## Efhd1 (EF-hand domain family, member D1), Rattus norvegicus [D4A9T5]

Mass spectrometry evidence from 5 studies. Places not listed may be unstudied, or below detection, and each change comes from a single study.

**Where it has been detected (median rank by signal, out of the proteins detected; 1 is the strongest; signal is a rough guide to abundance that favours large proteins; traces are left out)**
heart  #3600 of 6400 (3 studies, 2100 to 4100)
trigeminal ganglion  #3300 of 4800 (1 study)

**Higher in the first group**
doxorubicin vs saline, in hearts of young Sprague-Dawley rats, males and females pooled: 2-fold (n=6)